== Protein content of the wild-type mouse hypothalamus (1 to 279 of 3915) ==

Whole hypothalami were taken from wild-type mice serving as controls in a study of Dusp8, a dual-specificity phosphatase that inactivates MAP kinases such as Jnk. Dusp8 is a genome-wide association risk gene for type 2 diabetes, and the hypothalamus regulates glucose homeostasis partly through the hypothalamic–pituitary–adrenal axis. Proteins were digested and measured by label-free mass spectrometry.

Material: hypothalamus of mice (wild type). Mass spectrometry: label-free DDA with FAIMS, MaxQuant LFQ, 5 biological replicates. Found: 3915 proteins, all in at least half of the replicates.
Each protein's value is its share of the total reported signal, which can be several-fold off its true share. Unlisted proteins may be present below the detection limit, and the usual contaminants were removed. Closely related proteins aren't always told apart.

{"gene name": "Tubb2a", "amount (ppm)": 44000, "seen in": "5/5"}
{"gene name": "Hbb-bs", "amount (ppm)": 29000, "seen in": "5/5"}
{"gene name": "Hba", "amount (ppm)": 27000, "seen in": "5/5"}
{"gene name": "Dpysl2", "amount (ppm)": 25000, "seen in": "5/5"}
{"gene name": "Actg1/Actb", "amount (ppm)": 21000, "seen in": "5/5"}
{"gene name": "Tuba1a/Tuba3a", "amount (ppm)": 20000, "seen in": "5/5"}
{"gene name": "Atp1a3", "amount (ppm)": 18000, "seen in": "5/5"}
{"gene name": "Plp1", "amount (ppm)": 17000, "seen in": "5/5"}
{"gene name": "Gapdh", "amount (ppm)": 15000, "seen in": "5/5"}
{"gene name": "Atp5f1a", "amount (ppm)": 14000, "seen in": "5/5"}
{"gene name": "Ywhaz", "amount (ppm)": 14000, "seen in": "5/5"}
{"gene name": "Ckb", "amount (ppm)": 13000, "seen in": "5/5"}
{"gene name": "Mbp", "amount (ppm)": 13000, "seen in": "5/5"}
{"gene name": "Atp5f1b", "amount (ppm)": 12000, "seen in": "5/5"}
{"gene name": "Tubb4b", "amount (ppm)": 12000, "seen in": "5/5"}
{"gene name": "Cltc", "amount (ppm)": 9400, "seen in": "5/5"}
{"gene name": "Sptan1", "amount (ppm)": 9200, "seen in": "5/5"}
{"gene name": "Slc25a4", "amount (ppm)": 8300, "seen in": "5/5"}
{"gene name": "Aldoa", "amount (ppm)": 8300, "seen in": "5/5"}
{"gene name": "Pkm", "amount (ppm)": 8100, "seen in": "5/5"}
{"gene name": "Stxbp1", "amount (ppm)": 8000, "seen in": "5/5"}
{"gene name": "Hspa8", "amount (ppm)": 7800, "seen in": "5/5"}
{"gene name": "Cnp", "amount (ppm)": 7200, "seen in": "5/5"}
{"gene name": "Tubb3", "amount (ppm)": 7000, "seen in": "5/5"}
{"gene name": "Tpi1", "amount (ppm)": 6800, "seen in": "5/5"}
{"gene name": "Atp1a2", "amount (ppm)": 6100, "seen in": "5/5"}
{"gene name": "Eno1", "amount (ppm)": 6000, "seen in": "5/5"}
{"gene name": "Pgam1", "amount (ppm)": 5800, "seen in": "5/5"}
{"gene name": "Sptbn1", "amount (ppm)": 5700, "seen in": "5/5"}
{"gene name": "Aco2", "amount (ppm)": 5500, "seen in": "5/5"}
{"gene name": "Uchl1", "amount (ppm)": 5300, "seen in": "5/5"}
{"gene name": "Nsf", "amount (ppm)": 5300, "seen in": "5/5"}
{"gene name": "Hsp90ab1", "amount (ppm)": 5200, "seen in": "5/5"}
{"gene name": "Slc1a2", "amount (ppm)": 5000, "seen in": "5/5"}
{"gene name": "Tubb4a", "amount (ppm)": 4700, "seen in": "5/5"}
{"gene name": "Abat", "amount (ppm)": 3900, "seen in": "5/5"}
{"gene name": "Ywhaq", "amount (ppm)": 3700, "seen in": "5/5"}
{"gene name": "Mdh1", "amount (ppm)": 3700, "seen in": "5/5"}
{"gene name": "Mdh2", "amount (ppm)": 3600, "seen in": "5/5"}
{"gene name": "Gpi", "amount (ppm)": 3500, "seen in": "5/5"}
{"gene name": "Pgk1", "amount (ppm)": 3500, "seen in": "5/5"}
{"gene name": "Dync1h1", "amount (ppm)": 3500, "seen in": "5/5"}
{"gene name": "Gnao1", "amount (ppm)": 3300, "seen in": "5/5"}
{"gene name": "Gstm1", "amount (ppm)": 3300, "seen in": "5/5"}
{"gene name": "Ncam1", "amount (ppm)": 3200, "seen in": "5/5"}
{"gene name": "Atp1b1", "amount (ppm)": 3200, "seen in": "5/5"}
{"gene name": "Glud1", "amount (ppm)": 3100, "seen in": "5/5"}
{"gene name": "Hsp90aa1", "amount (ppm)": 3000, "seen in": "5/5"}
{"gene name": "Slc25a12", "amount (ppm)": 2900, "seen in": "5/5"}
{"gene name": "Mif", "amount (ppm)": 2900, "seen in": "5/5"}
{"gene name": "H4c1", "amount (ppm)": 2900, "seen in": "5/5"}
{"gene name": "Ina", "amount (ppm)": 2800, "seen in": "5/5"}
{"gene name": "Ppia", "amount (ppm)": 2800, "seen in": "5/5"}
{"gene name": "Nefm", "amount (ppm)": 2700, "seen in": "5/5"}
{"gene name": "Eef1a1", "amount (ppm)": 2700, "seen in": "5/5"}
{"gene name": "Ldhb", "amount (ppm)": 2600, "seen in": "5/5"}
{"gene name": "Hk1", "amount (ppm)": 2600, "seen in": "5/5"}
{"gene name": "Got1", "amount (ppm)": 2600, "seen in": "5/5"}
{"gene name": "Hspd1", "amount (ppm)": 2600, "seen in": "5/5"}
{"gene name": "Ywhae", "amount (ppm)": 2600, "seen in": "5/5"}
{"gene name": "Thy1", "amount (ppm)": 2600, "seen in": "5/5"}
{"gene name": "Map2", "amount (ppm)": 2600, "seen in": "5/5"}
{"gene name": "Gad2", "amount (ppm)": 2500, "seen in": "5/5"}
{"gene name": "Pebp1", "amount (ppm)": 2500, "seen in": "5/5"}
{"gene name": "Vdac1", "amount (ppm)": 2500, "seen in": "5/5"}
{"gene name": "Ndrg2", "amount (ppm)": 2400, "seen in": "5/5"}
{"gene name": "Ywhag", "amount (ppm)": 2400, "seen in": "5/5"}
{"gene name": "Gnb1", "amount (ppm)": 2400, "seen in": "5/5"}
{"gene name": "Cs", "amount (ppm)": 2400, "seen in": "5/5"}
{"gene name": "Tubb5", "amount (ppm)": 2300, "seen in": "5/5"}
{"gene name": "Nefl", "amount (ppm)": 2300, "seen in": "5/5"}
{"gene name": "Ank2", "amount (ppm)": 2300, "seen in": "5/5"}
{"gene name": "Dnm1", "amount (ppm)": 2300, "seen in": "5/5"}
{"gene name": "Idh3a", "amount (ppm)": 2300, "seen in": "5/5"}
{"gene name": "Eno2", "amount (ppm)": 2300, "seen in": "5/5"}
{"gene name": "Ppp2r1a", "amount (ppm)": 2300, "seen in": "5/5"}
{"gene name": "Gpm6a", "amount (ppm)": 2300, "seen in": "5/5"}
{"gene name": "Hist1h2bp/H2bc12/H2bc4/…", "amount (ppm)": 2200, "seen in": "5/5"}
{"gene name": "Ca2", "amount (ppm)": 2200, "seen in": "5/5"}
{"gene name": "Syn1", "amount (ppm)": 2200, "seen in": "5/5"}
{"gene name": "Stx1b", "amount (ppm)": 2100, "seen in": "5/5"}
{"gene name": "Syt1", "amount (ppm)": 2100, "seen in": "5/5"}
{"gene name": "Slc1a3", "amount (ppm)": 2100, "seen in": "5/5"}
{"gene name": "Syn2", "amount (ppm)": 2100, "seen in": "5/5"}
{"gene name": "Vcp", "amount (ppm)": 2100, "seen in": "5/5"}
{"gene name": "Snap91", "amount (ppm)": 2000, "seen in": "5/5"}
{"gene name": "Got2", "amount (ppm)": 2000, "seen in": "5/5"}
{"gene name": "Mog", "amount (ppm)": 2000, "seen in": "5/5"}
{"gene name": "Gdi1", "amount (ppm)": 2000, "seen in": "5/5"}
{"gene name": "Map1a", "amount (ppm)": 2000, "seen in": "5/5"}
{"gene name": "Prdx6", "amount (ppm)": 1900, "seen in": "5/5"}
{"gene name": "Mapt", "amount (ppm)": 1900, "seen in": "5/5"}
{"gene name": "Aldoc", "amount (ppm)": 1900, "seen in": "5/5"}
{"gene name": "Camk2b", "amount (ppm)": 1900, "seen in": "5/5"}
{"gene name": "Ap2a1", "amount (ppm)": 1900, "seen in": "5/5"}
{"gene name": "Eef1a2", "amount (ppm)": 1900, "seen in": "5/5"}
{"gene name": "Calb2", "amount (ppm)": 1900, "seen in": "5/5"}
{"gene name": "Glul", "amount (ppm)": 1900, "seen in": "5/5"}
{"gene name": "Slc4a4", "amount (ppm)": 1900, "seen in": "5/5"}
{"gene name": "Ap2b1", "amount (ppm)": 1900, "seen in": "5/5"}
{"gene name": "Ckmt1", "amount (ppm)": 1900, "seen in": "5/5"}
{"gene name": "Basp1", "amount (ppm)": 1900, "seen in": "5/5"}
{"gene name": "Dpysl5", "amount (ppm)": 1800, "seen in": "5/5"}
{"gene name": "Cfl1", "amount (ppm)": 1800, "seen in": "5/5"}
{"gene name": "Gdi2", "amount (ppm)": 1800, "seen in": "5/5"}
{"gene name": "Slc6a11", "amount (ppm)": 1800, "seen in": "5/5"}
{"gene name": "H2ac20/Hist2h2aa1", "amount (ppm)": 1700, "seen in": "5/5"}
{"gene name": "Atp6v1a", "amount (ppm)": 1700, "seen in": "5/5"}
{"gene name": "Map1b", "amount (ppm)": 1700, "seen in": "5/5"}
{"gene name": "Atp6v1b2", "amount (ppm)": 1700, "seen in": "5/5"}
{"gene name": "Actc1/Acta1", "amount (ppm)": 1700, "seen in": "5/5"}
{"gene name": "Tkt", "amount (ppm)": 1600, "seen in": "5/5"}
{"gene name": "Gfap", "amount (ppm)": 1600, "seen in": "5/5"}
{"gene name": "Ppp3ca", "amount (ppm)": 1500, "seen in": "5/5"}
{"gene name": "Septin7", "amount (ppm)": 1500, "seen in": "5/5"}
{"gene name": "Mapk1", "amount (ppm)": 1500, "seen in": "5/5"}
{"gene name": "Camk2a", "amount (ppm)": 1500, "seen in": "5/5"}
{"gene name": "Sod1", "amount (ppm)": 1400, "seen in": "5/5"}
{"gene name": "Atp5pd", "amount (ppm)": 1400, "seen in": "5/5"}
{"gene name": "Epb41l3", "amount (ppm)": 1400, "seen in": "5/5"}
{"gene name": "Cntn1", "amount (ppm)": 1300, "seen in": "5/5"}
{"gene name": "Rps27a", "amount (ppm)": 1300, "seen in": "5/5"}
{"gene name": "Ap2a2", "amount (ppm)": 1300, "seen in": "5/5"}
{"gene name": "Cox5a", "amount (ppm)": 1300, "seen in": "5/5"}
{"gene name": "Prdx1", "amount (ppm)": 1300, "seen in": "5/5"}
{"gene name": "Ncdn", "amount (ppm)": 1300, "seen in": "5/5"}
{"gene name": "Vdac2", "amount (ppm)": 1200, "seen in": "5/5"}
{"gene name": "Nme2", "amount (ppm)": 1200, "seen in": "5/5"}
{"gene name": "Map6", "amount (ppm)": 1200, "seen in": "5/5"}
{"gene name": "Tuba4a", "amount (ppm)": 1200, "seen in": "5/5"}
{"gene name": "Rtn1", "amount (ppm)": 1200, "seen in": "5/5"}
{"gene name": "Uqcrh", "amount (ppm)": 1200, "seen in": "5/5"}
{"gene name": "Hnrnpa2b1", "amount (ppm)": 1200, "seen in": "5/5"}
{"gene name": "Gap43", "amount (ppm)": 1200, "seen in": "5/5"}
{"gene name": "Pacsin1", "amount (ppm)": 1200, "seen in": "5/5"}
{"gene name": "Tuba8", "amount (ppm)": 1200, "seen in": "4/5"}
{"gene name": "Cd81", "amount (ppm)": 1200, "seen in": "5/5"}
{"gene name": "Atp1a1", "amount (ppm)": 1200, "seen in": "5/5"}
{"gene name": "Ywhab", "amount (ppm)": 1200, "seen in": "5/5"}
{"gene name": "Cand1", "amount (ppm)": 1100, "seen in": "5/5"}
{"gene name": "Atp6v0d1", "amount (ppm)": 1100, "seen in": "5/5"}
{"gene name": "Pcsk1n", "amount (ppm)": 1100, "seen in": "5/5"}
{"gene name": "Tnr", "amount (ppm)": 1100, "seen in": "5/5"}
{"gene name": "Vsnl1", "amount (ppm)": 1100, "seen in": "5/5"}
{"gene name": "Acot7", "amount (ppm)": 1100, "seen in": "5/5"}
{"gene name": "Slc25a3", "amount (ppm)": 1100, "seen in": "5/5"}
{"gene name": "Uba1", "amount (ppm)": 1100, "seen in": "5/5"}
{"gene name": "Pafah1b2", "amount (ppm)": 1100, "seen in": "5/5"}
{"gene name": "Prdx5", "amount (ppm)": 1100, "seen in": "5/5"}
{"gene name": "Atp6v1e1", "amount (ppm)": 1100, "seen in": "5/5"}
{"gene name": "Gstp1/Gstp2", "amount (ppm)": 1100, "seen in": "5/5"}
{"gene name": "Fasn", "amount (ppm)": 1100, "seen in": "5/5"}
{"gene name": "Hdhd2", "amount (ppm)": 1100, "seen in": "5/5"}
{"gene name": "Sucla2", "amount (ppm)": 1100, "seen in": "5/5"}
{"gene name": "Pdha1", "amount (ppm)": 1000, "seen in": "5/5"}
{"gene name": "Uqcrc2", "amount (ppm)": 1000, "seen in": "5/5"}
{"gene name": "Atp1b2", "amount (ppm)": 1000, "seen in": "5/5"}
{"gene name": "Ap2m1", "amount (ppm)": 1000, "seen in": "5/5"}
{"gene name": "Cox4i1", "amount (ppm)": 1000, "seen in": "5/5"}
{"gene name": "Idh3b", "amount (ppm)": 990, "seen in": "5/5"}
{"gene name": "Uqcrc1", "amount (ppm)": 990, "seen in": "5/5"}
{"gene name": "Cox6c", "amount (ppm)": 970, "seen in": "5/5"}
{"gene name": "Ahcyl1", "amount (ppm)": 950, "seen in": "5/5"}
{"gene name": "Arf1/Arf3/Arf2", "amount (ppm)": 950, "seen in": "5/5"}
{"gene name": "Sod2", "amount (ppm)": 940, "seen in": "5/5"}
{"gene name": "Sdha", "amount (ppm)": 940, "seen in": "5/5"}
{"gene name": "Ndufs1", "amount (ppm)": 930, "seen in": "5/5"}
{"gene name": "Pdia3", "amount (ppm)": 930, "seen in": "5/5"}
{"gene name": "Vat1l", "amount (ppm)": 930, "seen in": "5/5"}
{"gene name": "Slc25a5", "amount (ppm)": 920, "seen in": "5/5"}
{"gene name": "Hspa4", "amount (ppm)": 910, "seen in": "5/5"}
{"gene name": "Prdx2", "amount (ppm)": 910, "seen in": "5/5"}
{"gene name": "Fh", "amount (ppm)": 900, "seen in": "5/5"}
{"gene name": "Crmp1", "amount (ppm)": 900, "seen in": "5/5"}
{"gene name": "Wdr1", "amount (ppm)": 900, "seen in": "5/5"}
{"gene name": "Sirt2", "amount (ppm)": 900, "seen in": "5/5"}
{"gene name": "Pgm1", "amount (ppm)": 890, "seen in": "5/5"}
{"gene name": "Tagln3", "amount (ppm)": 880, "seen in": "5/5"}
{"gene name": "Ldha", "amount (ppm)": 880, "seen in": "5/5"}
{"gene name": "Atp5f1d", "amount (ppm)": 880, "seen in": "5/5"}
{"gene name": "Napb", "amount (ppm)": 880, "seen in": "5/5"}
{"gene name": "Pfkm", "amount (ppm)": 860, "seen in": "5/5"}
{"gene name": "Cox6b1", "amount (ppm)": 850, "seen in": "5/5"}
{"gene name": "Gatd3", "amount (ppm)": 850, "seen in": "5/5"}
{"gene name": "Dbi", "amount (ppm)": 840, "seen in": "5/5"}
{"gene name": "Cct3", "amount (ppm)": 840, "seen in": "5/5"}
{"gene name": "Stip1", "amount (ppm)": 840, "seen in": "5/5"}
{"gene name": "Cadps", "amount (ppm)": 830, "seen in": "5/5"}
{"gene name": "Ndufa9", "amount (ppm)": 830, "seen in": "5/5"}
{"gene name": "Ndufa4", "amount (ppm)": 820, "seen in": "5/5"}
{"gene name": "Add1", "amount (ppm)": 820, "seen in": "5/5"}
{"gene name": "Dpysl3", "amount (ppm)": 820, "seen in": "5/5"}
{"gene name": "Nefh", "amount (ppm)": 800, "seen in": "5/5"}
{"gene name": "Immt", "amount (ppm)": 800, "seen in": "5/5"}
{"gene name": "Bin1", "amount (ppm)": 780, "seen in": "5/5"}
{"gene name": "Sv2a", "amount (ppm)": 780, "seen in": "5/5"}
{"gene name": "Park7", "amount (ppm)": 770, "seen in": "5/5"}
{"gene name": "Snap25", "amount (ppm)": 770, "seen in": "5/5"}
{"gene name": "Hnrnpk", "amount (ppm)": 770, "seen in": "5/5"}
{"gene name": "Ap1b1", "amount (ppm)": 770, "seen in": "5/5"}
{"gene name": "Ogdh", "amount (ppm)": 760, "seen in": "5/5"}
{"gene name": "Npepps", "amount (ppm)": 750, "seen in": "5/5"}
{"gene name": "Gpd2", "amount (ppm)": 740, "seen in": "5/5"}
{"gene name": "Tufm", "amount (ppm)": 730, "seen in": "5/5"}
{"gene name": "Slc12a5", "amount (ppm)": 730, "seen in": "5/5"}
{"gene name": "Uqcrfs1", "amount (ppm)": 720, "seen in": "5/5"}
{"gene name": "Dnm1l", "amount (ppm)": 720, "seen in": "5/5"}
{"gene name": "Myo5a", "amount (ppm)": 720, "seen in": "5/5"}
{"gene name": "Plec", "amount (ppm)": 710, "seen in": "5/5"}
{"gene name": "Pygm", "amount (ppm)": 710, "seen in": "5/5"}
{"gene name": "Canx", "amount (ppm)": 700, "seen in": "5/5"}
{"gene name": "Cox6a1", "amount (ppm)": 700, "seen in": "5/5"}
{"gene name": "Synj1", "amount (ppm)": 700, "seen in": "5/5"}
{"gene name": "Ndufs2", "amount (ppm)": 690, "seen in": "5/5"}
{"gene name": "Myh10", "amount (ppm)": 690, "seen in": "5/5"}
{"gene name": "Ndufv1", "amount (ppm)": 690, "seen in": "5/5"}
{"gene name": "Ivd", "amount (ppm)": 690, "seen in": "5/5"}
{"gene name": "Ly6h", "amount (ppm)": 690, "seen in": "5/5"}
{"gene name": "Cryab", "amount (ppm)": 680, "seen in": "5/5"}
{"gene name": "Snca", "amount (ppm)": 680, "seen in": "5/5"}
{"gene name": "Cct6a", "amount (ppm)": 680, "seen in": "5/5"}
{"gene name": "Vim", "amount (ppm)": 680, "seen in": "5/5"}
{"gene name": "Septin11", "amount (ppm)": 670, "seen in": "5/5"}
{"gene name": "Ube2l3", "amount (ppm)": 670, "seen in": "5/5"}
{"gene name": "Hspa4l", "amount (ppm)": 670, "seen in": "5/5"}
{"gene name": "Rtn4", "amount (ppm)": 670, "seen in": "5/5"}
{"gene name": "Ndufa10", "amount (ppm)": 660, "seen in": "5/5"}
{"gene name": "Cct5", "amount (ppm)": 660, "seen in": "5/5"}
{"gene name": "Aldh6a1", "amount (ppm)": 650, "seen in": "5/5"}
{"gene name": "Slc3a2", "amount (ppm)": 650, "seen in": "5/5"}
{"gene name": "Hint1", "amount (ppm)": 650, "seen in": "5/5"}
{"gene name": "Eef2", "amount (ppm)": 650, "seen in": "5/5"}
{"gene name": "Hadha", "amount (ppm)": 640, "seen in": "5/5"}
{"gene name": "Gm20425", "amount (ppm)": 630, "seen in": "5/5"}
{"gene name": "Pygb", "amount (ppm)": 620, "seen in": "5/5"}
{"gene name": "Ube2n", "amount (ppm)": 620, "seen in": "5/5"}
{"gene name": "Ppp1ca", "amount (ppm)": 620, "seen in": "5/5"}
{"gene name": "Prdx3", "amount (ppm)": 620, "seen in": "5/5"}
{"gene name": "Bcan", "amount (ppm)": 620, "seen in": "5/5"}
{"gene name": "Rab10", "amount (ppm)": 610, "seen in": "5/5"}
{"gene name": "Atp5po", "amount (ppm)": 610, "seen in": "5/5"}
{"gene name": "Cyc1", "amount (ppm)": 610, "seen in": "5/5"}
{"gene name": "Aldh5a1", "amount (ppm)": 600, "seen in": "5/5"}
{"gene name": "Anxa5", "amount (ppm)": 600, "seen in": "5/5"}
{"gene name": "Hsph1", "amount (ppm)": 600, "seen in": "5/5"}
{"gene name": "Rab3a", "amount (ppm)": 590, "seen in": "5/5"}
{"gene name": "Gda", "amount (ppm)": 590, "seen in": "5/5"}
{"gene name": "Phb1", "amount (ppm)": 590, "seen in": "5/5"}
{"gene name": "Atp6v0a1", "amount (ppm)": 580, "seen in": "5/5"}
{"gene name": "Acly", "amount (ppm)": 580, "seen in": "5/5"}
{"gene name": "Igsf8", "amount (ppm)": 580, "seen in": "5/5"}
{"gene name": "Hspa9", "amount (ppm)": 580, "seen in": "5/5"}
{"gene name": "Pcbp1", "amount (ppm)": 580, "seen in": "5/5"}
{"gene name": "Pdhb", "amount (ppm)": 580, "seen in": "5/5"}
{"gene name": "Rhoa", "amount (ppm)": 570, "seen in": "5/5"}
{"gene name": "Atp6v1c1", "amount (ppm)": 570, "seen in": "5/5"}
{"gene name": "Scg2", "amount (ppm)": 570, "seen in": "5/5"}
{"gene name": "Suclg1", "amount (ppm)": 570, "seen in": "5/5"}
{"gene name": "Septin3", "amount (ppm)": 560, "seen in": "5/5"}
{"gene name": "Atp5pb", "amount (ppm)": 560, "seen in": "5/5"}
{"gene name": "Atp5mf", "amount (ppm)": 560, "seen in": "5/5"}
{"gene name": "Csrp1", "amount (ppm)": 560, "seen in": "5/5"}
{"gene name": "Amph", "amount (ppm)": 560, "seen in": "5/5"}
{"gene name": "Ndufs3", "amount (ppm)": 550, "seen in": "5/5"}
{"gene name": "Rtn3", "amount (ppm)": 550, "seen in": "5/5"}
{"gene name": "Cpe", "amount (ppm)": 550, "seen in": "5/5"}
{"gene name": "S100a1", "amount (ppm)": 550, "seen in": "5/5"}
{"gene name": "Fth1", "amount (ppm)": 540, "seen in": "5/5"}
{"gene name": "Actr3", "amount (ppm)": 540, "seen in": "5/5"}
{"gene name": "Pura", "amount (ppm)": 530, "seen in": "5/5"}
{"gene name": "Ppp3r1", "amount (ppm)": 530, "seen in": "5/5"}
{"gene name": "Calr", "amount (ppm)": 530, "seen in": "5/5"}
{"gene name": "Pc", "amount (ppm)": 530, "seen in": "5/5"}
{"gene name": "Otub1", "amount (ppm)": 520, "seen in": "5/5"}
{"gene name": "Naxe", "amount (ppm)": 520, "seen in": "5/5"}
{"gene name": "Hsp90b1", "amount (ppm)": 520, "seen in": "5/5"}
{"gene name": "Tpm3", "amount (ppm)": 520, "seen in": "5/5"}
{"gene name": "Hspa5", "amount (ppm)": 520, "seen in": "5/5"}
{"gene name": "Mag", "amount (ppm)": 520, "seen in": "5/5"}

The most abundant proteins are typical of neural tissue: tubulins, Dpysl2, the neuronal sodium pump subunit Atp1a3, the synaptic protein Stxbp1, and the myelin proteins Plp1, Mbp and Cnp from myelinated fibre tracts. Haemoglobin chains rank high, indicating that the dissected tissue retains blood. Values are each protein's share of the total measured protein intensity, not absolute amounts.